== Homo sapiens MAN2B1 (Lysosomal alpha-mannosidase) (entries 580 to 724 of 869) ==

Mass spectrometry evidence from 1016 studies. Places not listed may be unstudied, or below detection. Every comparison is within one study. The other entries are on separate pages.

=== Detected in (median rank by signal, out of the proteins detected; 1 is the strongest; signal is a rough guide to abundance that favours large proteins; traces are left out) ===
- MAST109 cells: rank 4800 of 8700 (1 study)
- tumor pericytes: rank 3900 of 5600 (1 study)
- HaCaT cells (Homo sapiens with Human alphaherpesvirus 1): rank 4200 of 6600 (1 study)
- pancreatic cancer cells: rank 4200 of 6300 (3 studies, 600 to 4500)
- RCC4 cells: rank 4300 of 6300 (1 study)
- PSN1 cells: rank 5100 of 8900 (1 study)
- LM2 cells: rank 4700 of 7400 (1 study)
- LPS141 cells: rank 4500 of 6600 (1 study)
- cultured breast cell line: rank 4700 of 6900 (1 study)
- KCNR cells: rank 5600 of 8700 (1 study)
- colon organoids: rank 5300 of 7500 (1 study)
- SW1463 cells: rank 5800 of 8600 (1 study)

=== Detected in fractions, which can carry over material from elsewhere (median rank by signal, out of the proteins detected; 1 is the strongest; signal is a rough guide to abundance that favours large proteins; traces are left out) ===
- HEK293T cells, lysosomes: rank 43 of 2700 (1 study)
- IMR-90 cells, lysosomes: rank 59 of 1300 (1 study)
- A549 cells, late endosomes (Homo sapiens with Influenza A virus): rank 200 of 7200 (1 study)
- MOLM-13 cells, mitochondria: rank 110 of 2100 (1 study)
- K562 cells, lysosomes: rank 150 of 3700 (1 study)
- MDA-MB-231 cells, culture medium: rank 150 of 2800 (2 studies, 140 to 150)
- MIA PaCa-2 cells, culture medium: rank 110 of 1100 (1 study)
- PANC-1 cells, culture medium: rank 120 of 1200 (1 study)
- nasal epithelial cells, mucus: rank 220 of 4000 (1 study)
- bronchial epithelial cells, mucus: rank 260 of 4000 (1 study)
- HepG2 cells, mitochondria: rank 190 of 1700 (1 study)
- PLB-985 cells, extracellular vesicles (Homo sapiens with Aspergillus fumigatus): rank 250 of 1500 (1 study)
- metastatic melanoma tissue, extracellular vesicles: rank 500 of 6000 (1 study)
- PLB-985 cells, extracellular vesicles: rank 270 of 1500 (1 study)
- RKO cells, culture medium: rank 340 of 2200 (1 study)
- H1975 cells, culture medium: rank 260 of 1200 (1 study)
- THP-1 macrophages, culture medium: rank 290 of 1200 (1 study)
- OMM2.5 cells, extracellular vesicles: rank 330 of 1600 (1 study)
- A549 cells, early endosomes (Homo sapiens with Influenza A virus): rank 720 of 7400 (1 study)
- K562 cells, lysosomal insoluble fraction: rank 510 of 3600 (1 study)
- fibroblasts, organelles: rank 700 of 6700 (1 study)
- glioblastoma cells, culture medium: rank 420 of 2400 (1 study)
- fibroblasts, organelles (Homo sapiens with Murine respirovirus): rank 720 of 6700 (1 study)
- engineered vascular tissue, soluble extract: rank 840 of 8100 (1 study)
- SH-SY5Y cells, mitochondria: rank 520 of 3000 (1 study)
- MDA-MB-231 cells, extracellular vesicles: rank 440 of 1900 (1 study)
- Caco-2 cells, culture medium: rank 460 of 2200 (1 study)
- TOM-1 cells, cell surface: rank 480 of 2300 (1 study)
- U2OS cells, mitochondria: rank 480 of 2100 (1 study)
- HNSCC cell lines, culture medium: rank 580 of 3000 (1 study)
- urine, extracellular vesicles: rank 570 of 2800 (2 studies, 480 to 660)
- RPE1 cells, DNA-protein cross-links: rank 510 of 2200 (1 study)
- LS1034 cells, culture medium: rank 830 of 5700 (1 study)
- colorectal cancer cell lines, culture medium: rank 720 of 4100 (1 study)
- cancer-associated fibroblasts, culture medium: rank 750 of 4100 (1 study)
- angular gyrus, sarkosyl-insoluble fraction: rank 740 of 4000 (1 study)
- hippocampus, lysis buffer extract: rank 780 of 4300 (1 study)
- NBL-S cells, plasma membrane: rank 840 of 4800 (1 study)
- myeloma plasma cells, cell surface: rank 550 of 2000 (1 study)
- BV-173 cells, cell surface: rank 620 of 2500 (1 study)
- LNCaP cells, extracellular vesicles: rank 770 of 3800 (1 study)
- plasma cells, cell surface: rank 760 of 3500 (1 study)
- PC-3 cells, membranes: rank 910 of 4600 (1 study)
- U2OS cells, mitochondrial membranes: rank 840 of 3600 (1 study)
- KM12L4a cells, culture medium: rank 740 of 2700 (1 study)
- lung cancer cell lines, culture medium: rank 910 of 4100 (1 study)
- HBEC34-KT cells, culture medium: rank 1000 of 5000 (1 study)
- HEK293T cells, REEP5-positive ER membrane vesicles: rank 910 of 3700 (1 study)
- EBV B lymphoblastoid cells, cell surface: rank 810 of 2700 (1 study)
- pancreatic ductal adenocarcinoma cells, secretome: rank 870 of 3100 (1 study)
- ASC52telo cells, extracellular vesicles: rank 960 of 3700 (1 study)
- pancreatic cancer cell lines, culture medium: rank 1000 of 4100 (1 study)
- HCT116 cells, membranes: rank 1000 of 3800 (1 study)
- HEK293 cells, mitochondria: rank 990 of 3400 (3 studies, 640 to 1800)
- SW480 cells, culture medium: rank 1300 of 5100 (1 study)
- SK-N-AS cells, plasma membrane: rank 1200 of 4400 (1 study)
- hippocampus, RIPA buffer extract: rank 1200 of 4200 (1 study)

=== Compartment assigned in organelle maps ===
- lysosome: U2OS cells, Flp-In 293 cells, MRC-5 cells, fibroblasts, HFFF2 cells, liver, SGBS adipocytes, SGBS preadipocytes, iNeurons, CFBE41o- cells, A549 cells

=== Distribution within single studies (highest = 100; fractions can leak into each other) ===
- biliary tract cancer cell lines 100, haematopoietic and lymphoid cancer cell lines 88, central nervous system cancer cell lines 87, autonomic ganglia cancer cell lines 83, down to stomach cancer cell lines 42
- HCC1419 cells 100, MDA-MB-157 cells 75, BT-20 cells 68, T47D cells 64, down to MCF7 cells 51
- SUM185PE cells 100, HCC1937 cells 84, MDA-MB-453 cells 80, HCC2157 cells 71, down to BT-549 cells 43
- foreskin fibroblasts 100, embryoid bodies 68, induced pluripotent stem cells 53
- TOM-1 cells cell surface 100, BV-173 cells cell surface 81, EBV B lymphoblastoid cells cell surface 33, REH cells cell surface 26, down to KOPN-8 cells cell surface 7
- EOL-1 cells 100, HL-60 cells 88, OCI-AML5 cells 78, Kasumi-1 cells 78, down to HEL92.1.7 cells 4
- SK-MEL-1 cells 100, RPMI-7951 cells 68, A375 cells 63, SK-MEL-3 cells 58, down to SH-4 cells 39
- TALL-104 cells 100, Kasumi-10 cells 95, COG-LL-355h cells 94, CCRF-SB cells 63, down to MOLT-4 cells 20
- TT cells 100, COR-L24 cells 47, KYSE-270 cells 46, SU.86.86 cells 34
- 2102Ep cells 100, foreskin fibroblasts 81, embryonic stem cells 38
- SK-N-AS cells 100, CAL-33 cells 57, Jurkat cells 51, HEK293T cells 41
- RPE1 cells 100, HEK293T cells 66, U2OS cells 65, HCT116 cells 35
- PLC/PRF/5 cells 100, Hep3B cells 72, HepG2 cells 63, Huh7 cells 62, down to HLE cells 11
- NCI-H2030 cells 100, NCI-H1975 cells 91, A431 cells 82, LPS141 cells 71, down to BLM cells 32
- HPAC cells 100, Panc 10.05 cells 71, MIA PaCa-2 cells 48, SW1990 cells 44, down to AsPC-1 cells 20
- HepG2 cells 100, LNCaP cells 99, HEK293 cells 36, RKO cells 33, down to K562 cells 12
- PLC/PRF/5 cells 100, Hep3B cells 72, HepG2 cells 63, Huh7 cells 62, down to HLE cells 10
- GIN8 cells membranes 100, astrocytes membranes 45, GIN31 cells membranes 42, GIN28 cells membranes 35
- fractions of neural stem cells: cytosol 100, whole 90, nucleus 33
- NOMO-1 cells 100, MOLM-16 cells 33, K562 cells 12
- fractions of HEK293T cells: REEP5-positive ER membrane vesicles 100, microsomes 45, whole 29
- fractions of HEK293T cells: SEC61b-positive ER membrane vesicles 100, microsomes 48, whole 24

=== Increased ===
- human 1BR3-hTERT immortalized fibroblasts | 6 Gy irradiation (48 h) vs untreated, in PBRM1 knockout cells | 1.6x (n=2)
- human A549 lung carcinoma cells (lysate) | actinomycin D + nutlin-3a vs untreated | 3.9x (n=3)
- human A549 cells | PR8 virus with NS1 F103/M106 infection vs mock | 1.5x (n=6)
- human A549 lung adenocarcinoma cells | bleomycin (60 ug/mL, 72 h) vs DMSO control | 2x (n=5)
- extracellular vesicles isolated from human amniotic fluid | term vs second trimester gestation | 2.2x (n=6)
- primary B cells isolated from human peripheral blood and cultured | EBV infection (2 days) vs uninfected | 1.5x (n=3)
- primary B cells isolated from human peripheral blood and cultured | EBV infection (4 days) vs uninfected | 1.7x (n=3)
- primary B cells isolated from human peripheral blood and cultured | EBV infection (7 days) vs uninfected | 1.7x (n=3)
- primary B cells isolated from human peripheral blood and cultured | EBV infection (14 days) vs uninfected | 1.7x (n=3)
- primary B cells isolated from human peripheral blood and cultured | EBV infection (28 days) vs uninfected | 1.6x (n=3)
- primary human brain microvascular endothelial cells expanded in culture | 100 µM paraquat (24 h) vs untreated | 2.2x (n=3)
- engineered cardiac microtissues from human embryonic stem cell-derived cardiomyocytes and fibroblasts | hESC-macrophage engraftment vs no macrophages, day 3 | 4.4x (n=7)
- engineered cardiac microtissues from human embryonic stem cell-derived cardiomyocytes and fibroblasts | hESC-macrophage engraftment vs no macrophages, day 14 | 2.9x (n=9)
- chronically stimulated human primary CD8+ T cells expanded in culture | TWS119 (7 µmol/L) vs DMSO | 2.3x (n=3)
- human cerebral organoids derived from stem cells | day 120 vs day 0 of differentiation | 1.4x (n=4)
- primary chronic lymphocytic leukemia B cells from peripheral blood of patients, cultured ex vivo | 96 h after BCR stimulation vs before stimulation | 2.3x (n=6)
- 10-week cortical organoids differentiated from human induced pluripotent stem cells vs human induced pluripotent stem cells (UCLiOO017-A-1 line) | cortical organoids (BrainPhys medium) vs undifferentiated iPSCs | 1.7x (n=3)
- human neocortex-derived neuroepithelial stem cell cultures | 30 days of differentiation vs undifferentiated stem cells | 3.4x (n=3)
- human neocortex-derived neuroepithelial stem cell cultures | 60 days of differentiation vs undifferentiated stem cells | 5.4x (n=3)
- human neocortex-derived neuroepithelial stem cell cultures | 90 days of differentiation vs undifferentiated stem cells | 4.3x (n=3)
- human neocortex-derived neuroepithelial stem cell cultures | 120 days of differentiation vs undifferentiated stem cells | 8.4x (n=2)
- conditioned medium of human DiFi colorectal cancer cells | 3D bioreactor vs 2D plate culture, supermeres | 4.6x (n=3)
- human GSC456 glioblastoma stem cells | YRDC knockdown vs control knockdown, both in high threonine medium | 1.9x (n=4)
- human HCC827 lung adenocarcinoma cells | gefitinib-resistant HCC827/GR vs parental HCC827 | 1.8x (n=3)
- human HEK293 cells | COX6B1 knockout vs wild type | 1.9x (n=3)
- human HEK293 cells | ATP5F1B knockout vs wild type | 2.2x (n=3)
- mitoplasts from human HEK293 cells | ATPAF1, ATPAF2 and FMC1 triple knockout vs wild type | 2.1x (n=2)
- human HEK293T cells | chronic heat stress 39 °C for 4 days vs 37 °C, Hsp90α knockout | 2x (n=3)
- CD34-positive hematopoietic stem cells from mobilized peripheral blood of healthy donors, expanded in vitro | 14 days on 2D polystyrene vs day 0 | 2.6x (n=4)
- CD34-positive hematopoietic stem cells from mobilized peripheral blood of healthy donors, expanded in vitro | 14 days on 3D PDMS scaffolds vs day 0 | 2.5x (n=4)
- human HL-60 acute myeloid leukemia cells | venetoclax-azacitidine resistant subline vs parental | 1.6x (n=4)
- human HT29 colorectal cancer cells | PHD2 and GSTP1 double knockout vs control | 2.5x (n=3)
- human hTERT RPE-1 retinal pigment epithelial cells | ionizing radiation-induced senescence vs proliferating cells | 3.2x (n=4)
- NP-40-soluble fraction of human IMR90 lung fibroblasts | replicative senescent vs proliferative, both ATP-supplemented | 1.5x (n=4)
- proliferative early-passage human IMR90 lung fibroblasts | Inflachromene (5 days) vs untreated | 2x (n=3)
- induced hepatocytes differentiated from human iPSCs in culture vs human induced pluripotent stem cells | induced hepatocytes vs iPSCs, both control | 2.4x (n=5)
- H9 human embryonic stem cells differentiating into induced neurons by NGN2 induction | day 4 vs day 0 of neuronal differentiation | 1.5x (n=2)
- H9 human embryonic stem cells differentiating into induced neurons by NGN2 induction | day 6 vs day 0 of neuronal differentiation | 1.6x (n=2)
- H9 human embryonic stem cells differentiating into induced neurons by NGN2 induction | day 8 vs day 0 of neuronal differentiation | 1.5x (n=2)
- H9 human embryonic stem cells differentiating into induced neurons by NGN2 induction | day 10 vs day 0 of neuronal differentiation | 1.5x (n=2)
- H9 human embryonic stem cells differentiating into induced neurons by NGN2 induction | day 12 vs day 0 of neuronal differentiation | 1.4x (n=2)
- human iPSC-derived cells carrying doxycycline-inducible NGN2, cultured feeder-free | day 7 of neuronal induction vs undifferentiated iPSCs | 1.9x (n=3)
- human iPSC-derived cells carrying doxycycline-inducible NGN2, cultured feeder-free | day 14 of neuronal induction vs undifferentiated iPSCs | 1.6x (n=3)
- small extracellular vesicles from the supernatant of human iPSC-derived astrocytes | JC polyomavirus infection (day 21) vs mock infection | 3.4x (n=4)
- small extracellular vesicles from the supernatant of human iPSC-derived astrocytes | JC polyomavirus infection (day 28) vs mock infection | 3.1x (n=4)
- human induced pluripotent stem cells differentiated into keratinocytes in culture | day 17 of differentiation vs day 0 | 2.7x (n=5)
- human NGN3-inducible iPSC-derived neurons (NGN3m line) differentiated in culture | day 5 vs day 3 of doxycycline-induced NGN3 differentiation | 1.6x (n=3)
- human Ff-I01 iPSCs differentiated into hepatocyte-like cells in 2D culture | day 11 of differentiation vs day 0 iPSCs | 2x (n=3)
- human Ff-I01 iPSCs differentiated into hepatocyte-like cells in 2D culture | day 13 of differentiation vs day 0 iPSCs | 2.8x (n=3)
- human Ff-I01 iPSCs differentiated into hepatocyte-like cells in 2D culture | day 17 of differentiation vs day 0 iPSCs | 6.1x (n=2)
- human Ff-I01 iPSCs differentiated into hepatocyte-like cells in 2D culture | day 21 of differentiation vs day 0 iPSCs | 4.5x (n=3)
- human jejunal enteroids derived from adult stem cells | basal-out suspension culture vs Matrigel culture, both in differentiation medium for 6 days | 1.8x (n=4)
- human jejunal enteroids derived from adult stem cells | apical-out suspension culture vs Matrigel culture, both in differentiation medium for 6 days | 2.5x (n=4)